**Replication factor A protein 3 (RFA3), Saccharomyces cerevisiae**

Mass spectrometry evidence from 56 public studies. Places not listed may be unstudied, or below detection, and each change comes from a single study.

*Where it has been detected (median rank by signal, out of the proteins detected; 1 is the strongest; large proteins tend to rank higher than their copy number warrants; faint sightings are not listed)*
  meiotic cells: no. 1100 of 2600 (1 study)
  cultured cells: no. 1400 of 3500 (47 studies, middle half 1000 to 1700)
  colonies: no. 1500 of 2500 (1 study)

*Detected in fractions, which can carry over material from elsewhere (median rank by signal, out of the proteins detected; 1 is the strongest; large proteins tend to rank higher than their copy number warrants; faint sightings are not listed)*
  cultured cells, nucleus: no. 640 of 3300 (1 study)
  cultured cells, soluble fraction: no. 600 of 2700 (1 study)

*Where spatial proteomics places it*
  nucleus: yeast cells

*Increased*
  BY4741 yeast cells | NatA knockout vs wild type, both grown on glycerol | 1.9-fold (n=3)
  diploid SK1 budding yeast cells | 10 h vs 0 h in sporulation medium | 2.1-fold (n=3)
  Saccharomyces cerevisiae cells grown on synthetic minimal glucose medium for 24 h | PMR1 deletion vs wild type | 1.3-fold (n=3)
  whole-cell homogenate of Saccharomyces cerevisiae (strain SSY122) cells grown in SCD medium | 8 mM DTT (2 h) vs untreated | 1.6-fold (n=3)

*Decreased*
  exponentially growing Saccharomyces cerevisiae W303 cells in YEPD medium at 25 °C | ubc4 deletion vs wild type | 1.3-fold (n=3)

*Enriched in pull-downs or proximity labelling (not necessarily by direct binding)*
  anti-GFP pull-downs from Saccharomyces cerevisiae cells | GFP-Psf2 pull-down vs untagged control, S phase | quantified only in S phase GFP-Psf2 (n=3)
  anti-GFP pull-downs from Saccharomyces cerevisiae cells | GFP-Psf2 pull-down vs untagged control, hydroxyurea-arrested S phase | 2.4-fold (n=3)
  GFP-Trap pull-downs from baker's yeast cells | Pwp2-GFP pull-down vs GFP alone, both with b2-DHFR clogger induced | quantified only in Pwp2 clogger (n=4)